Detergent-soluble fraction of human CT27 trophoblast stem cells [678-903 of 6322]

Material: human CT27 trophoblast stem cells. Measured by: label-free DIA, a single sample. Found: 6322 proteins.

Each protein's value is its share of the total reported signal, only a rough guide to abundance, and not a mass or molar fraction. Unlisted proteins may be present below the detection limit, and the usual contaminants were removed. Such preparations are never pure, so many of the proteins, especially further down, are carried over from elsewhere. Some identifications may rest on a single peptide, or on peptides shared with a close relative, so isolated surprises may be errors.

- SPINT1 (Kunitz-type protease inhibitor 1); 0.028%, known location: secreted and cytoplasm
- MRPL37 (Large ribosomal subunit protein mL37); 0.028%, known location: mitochondrion
- PSMC3 (26S proteasome regulatory subunit 6A); 0.028%, known location: cytoplasm and nucleus
- PMPCA (Mitochondrial-processing peptidase subunit alpha); 0.028%, known location: mitochondrion
- SLC5A6 (Sodium-dependent multivitamin transporter); 0.028%, known location: cell membrane and apical cell membrane
- SNAP23 (Synaptosomal-associated protein 23); 0.028%, known location: cell membrane and synapse
- MARS1 (Methionine--tRNA ligase, cytoplasmic); 0.028%, known location: cytoplasm and cytosol
- EDF1 (Endothelial differentiation-related factor 1); 0.028%, known location: cytoplasm and nucleus
- MRPS9 (Small ribosomal subunit protein uS9m); 0.028%, known location: mitochondrion
- TIMM8B (Mitochondrial import inner membrane translocase subunit Tim8 B); 0.028%, known location: mitochondrion
- PACSIN3 (Protein kinase C and casein kinase substrate in neurons protein 3); 0.028%, known location: cytoplasm and cell membrane
- INF2 (Inverted formin-2); 0.028%, known location: cytoplasm and perinuclear region
- MOGS (Mannosyl-oligosaccharide glucosidase); 0.028%, known location: endoplasmic reticulum
- SCRIB (Protein scribble homolog); 0.028%, known location: cell membrane and cell junction
- EIF3F (Eukaryotic translation initiation factor 3 subunit F); 0.028%, known location: cytoplasm
- PDHA1 (Pyruvate dehydrogenase E1 component subunit alpha, somatic form, mitochondrial); 0.028%, known location: mitochondrion
- LMNB2 (Lamin-B2); 0.028%, known location: nucleus
- CAST (Calpastatin); 0.027%
- SDHA (Succinate dehydrogenase [ubiquinone] flavoprotein subunit, mitochondrial); 0.027%, known location: mitochondrion
- APMAP (Adipocyte plasma membrane-associated protein); 0.027%, known location: membrane
- MMP14 (Matrix metalloproteinase-14); 0.027%, known location: cell membrane and melanosome
- OGDH (2-oxoglutarate dehydrogenase complex component E1); 0.027%, known location: mitochondrion and nucleus
- TNPO1 (Transportin-1); 0.027%, known location: cytoplasm and nucleus
- TIMM9 (Mitochondrial import inner membrane translocase subunit Tim9); 0.027%, known location: mitochondrion
- HACD3 (Very-long-chain (3R)-3-hydroxyacyl-CoA dehydratase 3); 0.027%, known location: endoplasmic reticulum
- H1-0 (Histone H1.0); 0.027%, known location: nucleus and chromosome
- RPL18A (Large ribosomal subunit protein eL20); 0.027%, known location: cytoplasm
- PPP1CA (Serine/threonine-protein phosphatase PP1-alpha catalytic subunit); 0.027%, known location: cytoplasm and nucleus
- CNN3 (Calponin-3); 0.027%
- RBM39 (RNA-binding protein 39); 0.027%, known location: nucleus
- PA2G4 (Proliferation-associated protein 2G4); 0.027%, known location: cytoplasm and nucleus
- RBBP7 (Histone-binding protein RBBP7); 0.027%, known location: nucleus
- HIBADH (3-hydroxyisobutyrate dehydrogenase, mitochondrial); 0.027%, known location: mitochondrion
- BZW2 (eIF5-mimic protein 1); 0.027%, known location: cytoplasm
- ATL2 (Atlastin-2); 0.027%, known location: endoplasmic reticulum
- SF3A1 (Splicing factor 3A subunit 1); 0.027%, known location: nucleus
- ILVBL (2-hydroxyacyl-CoA lyase 2); 0.027%, known location: endoplasmic reticulum
- CNBP (CCHC-type zinc finger nucleic acid binding protein); 0.027%, known location: nucleus and cytoplasm
- ATP1B1 (Sodium/potassium-transporting ATPase subunit beta-1); 0.027%, known location: cell membrane and apical cell membrane
- SEPTIN2 (Septin-2); 0.027%, known location: cytoplasm and cytoskeleton
- ERO1A (ERO1-like protein alpha); 0.027%, known location: endoplasmic reticulum and Golgi
- SCP2 (Sterol carrier protein 2); 0.027%, known location: peroxisome and cytoplasm
- MAGT1 (Dolichyl-diphosphooligosaccharide--protein glycosyltransferase subunit MAGT1); 0.027%, known location: cell membrane and endoplasmic reticulum
- COLGALT1 (Procollagen galactosyltransferase 1); 0.027%, known location: endoplasmic reticulum
- SF3B6 (Splicing factor 3B subunit 6); 0.027%, known location: nucleus
- EHD1 (EH domain-containing protein 1); 0.027%, known location: recycling endosome membrane and early endosome membrane
- CCT5 (T-complex protein 1 subunit epsilon); 0.027%, known location: cytoplasm and cytoskeleton
- UBE2N (Ubiquitin-conjugating enzyme E2 N); 0.027%, known location: nucleus and cytoplasm
- MRPS23 (Small ribosomal subunit protein mS23); 0.027%, known location: mitochondrion
- JPT1 (Jupiter microtubule associated homolog 1); 0.027%, known location: nucleus and cytoplasm
- MAN2A1 (Alpha-mannosidase 2); 0.027%, known location: Golgi
- RDX (Radixin); 0.027%, known location: cell membrane and cytoplasm
- RAB35 (Ras-related protein Rab-35); 0.027%, known location: cell membrane and membrane
- GNAI2 (Guanine nucleotide-binding protein G(i) subunit alpha-2); 0.026%, known location: cytoplasm and cytoskeleton
- AIMP1 (Aminoacyl tRNA synthase complex-interacting multifunctional protein 1); 0.026%, known location: nucleus and cytoplasm
- NFU1 (NFU1 iron-sulfur cluster scaffold homolog, mitochondrial); 0.026%, known location: mitochondrion and cytoplasm
- SRSF11 (Serine/arginine-rich splicing factor 11); 0.026%, known location: nucleus
- EIF5A (Eukaryotic translation initiation factor 5A-1); 0.026%, known location: cytoplasm and nucleus
- TMCO1 (Calcium load-activated calcium channel); 0.026%, known location: endoplasmic reticulum and Golgi
- NOP2 (28S rRNA (cytosine(4447)-C(5))-methyltransferase); 0.026%, known location: nucleus and nucleolus
- CNDP2 (Cytosolic non-specific dipeptidase); 0.026%, known location: cytoplasm
- TENM3 (Teneurin-3); 0.026%, known location: cell membrane and cell projection
- PSMD2 (26S proteasome non-ATPase regulatory subunit 2); 0.026%
- GNA13 (Guanine nucleotide-binding protein subunit alpha-13); 0.026%, known location: cell membrane and melanosome
- RARS1 (Arginine--tRNA ligase, cytoplasmic); 0.026%, known location: cytoplasm and cytosol
- SNRNP200 (U5 small nuclear ribonucleoprotein 200 kDa helicase); 0.026%, known location: nucleus
- SF1 (Splicing factor 1); 0.026%, known location: nucleus
- ALDH2 (Aldehyde dehydrogenase, mitochondrial); 0.026%, known location: mitochondrion
- IARS2 (Isoleucine--tRNA ligase, mitochondrial); 0.026%, known location: mitochondrion
- SLC12A2 (Solute carrier family 12 member 2); 0.026%, known location: basolateral cell membrane
- ARL8A (ADP-ribosylation factor-like protein 8A); 0.026%, known location: late endosome membrane and lysosome
- SEPTIN11 (Septin-11); 0.026%, known location: cytoplasm and cytoskeleton
- IMPDH2 (Inosine-5'-monophosphate dehydrogenase 2); 0.026%, known location: cytoplasm and nucleus
- DHX15 (ATP-dependent RNA helicase DHX15); 0.026%, known location: nucleus and nucleolus
- HSD17B12 (Very-long-chain 3-oxoacyl-CoA reductase); 0.026%, known location: endoplasmic reticulum
- NASP (Nuclear autoantigenic sperm protein); 0.026%, known location: cytoplasm and nucleus
- SUCLG1 (Succinate--CoA ligase [ADP/GDP-forming] subunit alpha, mitochondrial); 0.026%, known location: mitochondrion
- H2AC4/H2AC25/H2AC6 (Histone H2A type 1-B/E); 0.026%, known location: nucleus and chromosome
- EBNA1BP2 (Probable rRNA-processing protein EBP2); 0.026%, known location: nucleus and nucleolus
- RPL35 (Large ribosomal subunit protein uL29); 0.025%, known location: cytoplasm
- RPL32 (Large ribosomal subunit protein eL32); 0.025%, known location: cytoplasm
- NUCB2 (Nucleobindin-2); 0.025%, known location: Golgi and membrane
- SCAMP3 (Secretory carrier-associated membrane protein 3); 0.025%, known location: membrane
- MRPL19 (Large ribosomal subunit protein bL19m); 0.025%, known location: mitochondrion
- PDAP1 (28 kDa heat- and acid-stable phosphoprotein); 0.025%
- SELENOF (Selenoprotein F); 0.025%, known location: endoplasmic reticulum
- MRPS6 (Small ribosomal subunit protein bS6m); 0.025%, known location: mitochondrion
- MTHFD1L (Monofunctional C1-tetrahydrofolate synthase, mitochondrial); 0.025%, known location: mitochondrion
- LYAR (Cell growth-regulating nucleolar protein); 0.025%, known location: nucleus and nucleolus
- GFM1 (Elongation factor G, mitochondrial); 0.025%, known location: mitochondrion
- TOMM20 (Mitochondrial import receptor subunit TOM20 homolog); 0.025%, known location: mitochondrion
- MYL9 (Myosin regulatory light polypeptide 9); 0.025%, known location: cytoplasm and cytoskeleton
- FBL (rRNA 2'-O-methyltransferase fibrillarin); 0.025%, known location: nucleus and nucleolus
- NECTIN2 (Nectin-2); 0.025%, known location: cell membrane
- AIMP2 (Aminoacyl tRNA synthase complex-interacting multifunctional protein 2); 0.025%, known location: cytoplasm and cytosol
- TACC1 (Transforming acidic coiled-coil-containing protein 1); 0.025%, known location: cytoplasm and nucleus
- RBM25 (RNA-binding protein 25); 0.025%, known location: nucleus and cytoplasm
- NUP98 (Nuclear pore complex protein Nup98-Nup96); 0.025%, known location: nucleus and nuclear pore complex
- CTSH (Pro-cathepsin H); 0.025%, known location: lysosome
- HNRNPUL2 (Heterogeneous nuclear ribonucleoprotein U-like protein 2); 0.025%, known location: nucleus
- YWHAH (14-3-3 protein eta); 0.025%
- DPM3 (Dolichol-phosphate mannosyltransferase subunit 3); 0.025%, known location: endoplasmic reticulum
- ANP32A (Acidic leucine-rich nuclear phosphoprotein 32 family member A); 0.025%, known location: nucleus and cytoplasm
- RALA (Ras-related protein Ral-A); 0.024%, known location: cell membrane and cleavage furrow
- GORASP2 (Golgi reassembly-stacking protein 2); 0.024%, known location: Golgi and endoplasmic reticulum
- ATP6V1E1 (V-type proton ATPase subunit E 1); 0.024%, known location: apical cell membrane and cytoplasmic vesicle
- ITGA5 (Integrin alpha-5); 0.024%, known location: cell membrane and cell junction
- IDH1 (Isocitrate dehydrogenase [NADP] cytoplasmic); 0.024%, known location: cytoplasm and cytosol
- LONP1 (Lon protease homolog, mitochondrial); 0.024%, known location: mitochondrion
- CARHSP1 (Calcium-regulated heat-stable protein 1); 0.024%, known location: cytoplasm and p-body
- NDUFS3 (NADH dehydrogenase [ubiquinone] iron-sulfur protein 3, mitochondrial); 0.024%, known location: mitochondrion
- MCCC2 (Methylcrotonoyl-CoA carboxylase beta chain, mitochondrial); 0.024%, known location: mitochondrion
- GNA11 (Guanine nucleotide-binding protein subunit alpha-11); 0.024%, known location: cell membrane and cytoplasm
- AP2B1 (AP-2 complex subunit beta); 0.024%, known location: cell membrane and membrane
- NOP56 (Nucleolar protein 56); 0.024%, known location: nucleus and nucleolus
- NUP62 (Nuclear pore glycoprotein p62); 0.024%, known location: nucleus and nuclear pore complex
- SEC61A1 (Protein transport protein Sec61 subunit alpha isoform 1); 0.024%, known location: endoplasmic reticulum
- NUDC (Nuclear migration protein nudC); 0.024%, known location: cytoplasm and cytoskeleton
- NDUFB11 (NADH dehydrogenase [ubiquinone] 1 beta subcomplex subunit 11, mitochondrial); 0.024%, known location: mitochondrion
- ATP5MG (ATP synthase F(0) complex subunit g, mitochondrial); 0.024%, known location: mitochondrion
- CORO1B (Coronin-1B); 0.024%, known location: cytoplasm and cytoskeleton
- TMED5 (Transmembrane emp24 domain-containing protein 5); 0.024%, known location: endoplasmic reticulum and Golgi
- SUCLA2 (Succinate--CoA ligase [ADP-forming] subunit beta, mitochondrial); 0.024%, known location: mitochondrion
- TCOF1 (Treacle protein); 0.024%, known location: nucleus and nucleolus
- NUP153 (Nuclear pore complex protein Nup153); 0.024%, known location: nucleus and nuclear pore complex
- KARS1 (Lysine--tRNA ligase); 0.024%, known location: cytoplasm and cytosol
- XPO1 (Exportin-1); 0.024%, known location: cytoplasm and nucleus
- LBR (Delta(14)-sterol reductase LBR); 0.024%, known location: nucleus and endoplasmic reticulum
- TRPV2 (Transient receptor potential cation channel subfamily V member 2); 0.024%, known location: cell membrane and cytoplasm
- MLEC (Malectin); 0.024%, known location: endoplasmic reticulum
- PPP2CB (Serine/threonine-protein phosphatase 2A catalytic subunit beta isoform); 0.024%, known location: cytoplasm and nucleus
- AGPS (Alkyldihydroxyacetonephosphate synthase, peroxisomal); 0.024%, known location: peroxisome
- DAZAP1 (DAZ-associated protein 1); 0.024%, known location: cytoplasm and nucleus
- EPRS1 (Bifunctional glutamate/proline--tRNA ligase); 0.023%, known location: cytoplasm and cytosol
- MCM5 (DNA replication licensing factor MCM5); 0.023%, known location: nucleus and chromosome
- COLEC12 (Collectin-12); 0.023%, known location: membrane
- EIF6 (Eukaryotic translation initiation factor 6); 0.023%, known location: cytoplasm and nucleus
- CSNK2A1 (Casein kinase II subunit alpha); 0.023%, known location: nucleus
- MRPS7 (Small ribosomal subunit protein uS7m); 0.023%, known location: mitochondrion
- GATD3 (Glutamine amidotransferase-like class 1 domain-containing protein 3, mitochondrial); 0.023%, known location: mitochondrion
- PYCR1 (Pyrroline-5-carboxylate reductase 1, mitochondrial); 0.023%, known location: mitochondrion
- LMAN1 (Protein ERGIC-53); 0.023%, known location: endoplasmic reticulum and Golgi
- LYN (Tyrosine-protein kinase Lyn); 0.023%, known location: cell membrane and nucleus
- PITRM1 (Presequence protease, mitochondrial); 0.023%, known location: mitochondrion
- STT3A (Dolichyl-diphosphooligosaccharide--protein glycosyltransferase subunit STT3A); 0.023%, known location: endoplasmic reticulum
- MBOAT7 (Membrane-bound acylglycerophosphatidylinositol O-acyltransferase MBOAT7); 0.023%, known location: endoplasmic reticulum
- SLC25A1 (Tricarboxylate transport protein, mitochondrial); 0.023%, known location: mitochondrion
- ATP2B4 (Plasma membrane calcium-transporting ATPase 4); 0.023%, known location: cell membrane and cell projection
- FDXR (NADPH:adrenodoxin oxidoreductase, mitochondrial); 0.023%, known location: mitochondrion
- PDCD5 (Programmed cell death protein 5); 0.023%
- RAB5A (Ras-related protein Rab-5A); 0.023%, known location: cell membrane and early endosome membrane
- PSMD12 (26S proteasome non-ATPase regulatory subunit 12); 0.023%
- MYCBP (c-Myc-binding protein); 0.023%, known location: cytoplasm and nucleus
- PCMT1 (Protein-L-isoaspartate(D-aspartate) O-methyltransferase); 0.023%, known location: cytoplasm and cytosol
- IGF2R (Cation-independent mannose-6-phosphate receptor); 0.023%, known location: Golgi and endosome membrane
- PLOD1 (Procollagen-lysine,2-oxoglutarate 5-dioxygenase 1); 0.023%, known location: rough endoplasmic reticulum membrane
- RAB11FIP1 (Rab11 family-interacting protein 1); 0.023%, known location: recycling endosome and cytoplasmic vesicle
- HLA-A (HLA class I histocompatibility antigen, A alpha chain); 0.023%, known location: cell membrane and endoplasmic reticulum
- DARS1 (Aspartate--tRNA ligase, cytoplasmic); 0.023%, known location: cytoplasm and cytosol
- HDLBP (Vigilin); 0.023%, known location: cytoplasm and nucleus
- AGRN (Agrin); 0.023%, known location: secreted and extracellular space
- TOR1AIP1 (Torsin-1A-interacting protein 1); 0.023%, known location: nucleus
- PNPT1 (Polyribonucleotide nucleotidyltransferase 1, mitochondrial); 0.023%, known location: cytoplasm and mitochondrion
- TM9SF3 (Transmembrane 9 superfamily member 3); 0.023%, known location: membrane
- EIF3G (Eukaryotic translation initiation factor 3 subunit G); 0.023%, known location: cytoplasm and nucleus
- GAR1 (H/ACA ribonucleoprotein complex subunit 1); 0.023%, known location: nucleus and nucleolus
- SAFB2 (Scaffold attachment factor B2); 0.023%, known location: cytoplasm and nucleus
- TGM2 (Protein-glutamine gamma-glutamyltransferase 2); 0.023%, known location: cytoplasm and cytosol
- FBN2 (Fibrillin-2); 0.023%, known location: secreted and extracellular space
- MAVS (Mitochondrial antiviral-signaling protein); 0.023%, known location: mitochondrion and peroxisome
- RTCB (RNA-splicing ligase RtcB homolog); 0.023%, known location: nucleus and cytoplasm
- PKP3 (Plakophilin-3); 0.022%, known location: nucleus and cell junction
- DDX47 (Probable ATP-dependent RNA helicase DDX47); 0.022%, known location: nucleus and nucleolus
- MVP (Major vault protein); 0.022%, known location: cytoplasm and nucleus
- MYBBP1A (Myb-binding protein 1A); 0.022%, known location: cytoplasm and nucleus
- BCAT1 (Branched-chain-amino-acid aminotransferase, cytosolic); 0.022%, known location: cytoplasm
- PSMD6 (26S proteasome non-ATPase regulatory subunit 6); 0.022%
- ATP6V1A (V-type proton ATPase catalytic subunit A); 0.022%, known location: cytoplasm and cytosol
- NME2 (Nucleoside diphosphate kinase B); 0.022%, known location: cytoplasm and cell projection
- ACADVL (Very long-chain specific acyl-CoA dehydrogenase, mitochondrial); 0.022%, known location: mitochondrion
- TOP1 (DNA topoisomerase 1); 0.022%, known location: nucleus and nucleolus
- UBQLN1 (Ubiquilin-1); 0.022%, known location: cytoplasm and nucleus
- SHPRH (E3 ubiquitin-protein ligase SHPRH); 0.022%
- PGD (6-phosphogluconate dehydrogenase, decarboxylating); 0.022%, known location: cytoplasm
- NPEPPS (Puromycin-sensitive aminopeptidase); 0.022%, known location: cytoplasm and cytosol
- FDX1 (Adrenodoxin, mitochondrial); 0.022%, known location: mitochondrion
- SRP68 (Signal recognition particle subunit SRP68); 0.022%, known location: cytoplasm and nucleus
- DSG3 (Desmoglein-3); 0.022%, known location: cell membrane and cell junction
- RBM14 (RNA-binding protein 14); 0.022%, known location: nucleus and nucleolus
- ADAM10 (Disintegrin and metalloproteinase domain-containing protein 10); 0.022%, known location: cell membrane and Golgi
- SEC63 (Translocation protein SEC63 homolog); 0.022%, known location: endoplasmic reticulum
- EPB41L1 (Band 4.1-like protein 1); 0.022%, known location: cytoplasm and cytoskeleton
- SCFD1 (Sec1 family domain-containing protein 1); 0.022%, known location: cytoplasm and endoplasmic reticulum
- CSRP1 (Cysteine and glycine-rich protein 1); 0.022%, known location: nucleus
- CAT (Catalase); 0.022%, known location: peroxisome
- CEPT1 (Choline/ethanolaminephosphotransferase 1); 0.022%, known location: endoplasmic reticulum and nucleus
- TPD52L2 (Tumor protein D54); 0.022%
- HNRNPF (Heterogeneous nuclear ribonucleoprotein F); 0.022%, known location: nucleus and nucleoplasm
- MYDGF (Myeloid-derived growth factor); 0.022%, known location: secreted and endoplasmic reticulum
- ARF4 (ADP-ribosylation factor 4); 0.022%, known location: Golgi and membrane
- MRPS18B (Small ribosomal subunit protein mS40); 0.022%, known location: mitochondrion
- HSPH1 (Heat shock protein 105 kDa); 0.022%, known location: cytoplasm
- NDUFA9 (NADH dehydrogenase [ubiquinone] 1 alpha subcomplex subunit 9, mitochondrial); 0.022%, known location: mitochondrion
- RRAS2 (Ras-related protein R-Ras2); 0.022%, known location: cell membrane and Golgi
- RUVBL2 (RuvB-like 2); 0.022%, known location: nucleus and nucleoplasm
- DAG1 (Dystroglycan 1); 0.021%, known location: secreted and extracellular space
- MFN2 (Mitofusin-2); 0.021%, known location: mitochondrion
- RAB3D (Ras-related protein Rab-3D); 0.021%, known location: cell membrane
- TMED7 (Transmembrane emp24 domain-containing protein 7); 0.021%, known location: endoplasmic reticulum and Golgi
- PTMA (Prothymosin alpha); 0.021%, known location: nucleus
- GADD45GIP1 (Large ribosomal subunit protein mL64); 0.021%, known location: mitochondrion and nucleus
- PLD3 (5'-3' exonuclease PLD3); 0.021%, known location: endoplasmic reticulum and lysosome
- MTX1 (Metaxin-1); 0.021%, known location: membrane and mitochondrion
- ANXA7 (Annexin A7); 0.021%
- MPST (3-mercaptopyruvate sulfurtransferase); 0.021%, known location: cytoplasm and mitochondrion
- PMPCB (Mitochondrial-processing peptidase subunit beta); 0.021%, known location: mitochondrion
- IGF2BP3 (Insulin-like growth factor 2 mRNA-binding protein 3); 0.021%, known location: nucleus and cytoplasm
- ARPC1B (Actin-related protein 2/3 complex subunit 1B); 0.021%, known location: cytoplasm and cytoskeleton
- GPX1 (Glutathione peroxidase 1); 0.021%, known location: cytoplasm and mitochondrion
- RPN2 (Dolichyl-diphosphooligosaccharide--protein glycosyltransferase subunit 2); 0.021%, known location: endoplasmic reticulum
- WARS1 (Tryptophan--tRNA ligase, cytoplasmic); 0.021%, known location: cytoplasm
- ECHDC1 (Ethylmalonyl-CoA decarboxylase); 0.021%, known location: cytoplasm and cytosol
- CCAR1 (Cell division cycle and apoptosis regulator protein 1); 0.021%, known location: cytoplasm and perinuclear region
- IPO7 (Importin-7); 0.021%, known location: cytoplasm and nucleus
- SEC11A (Signal peptidase complex catalytic subunit SEC11A); 0.021%, known location: endoplasmic reticulum
- MTHFD1 (C-1-tetrahydrofolate synthase, cytoplasmic); 0.021%, known location: cytoplasm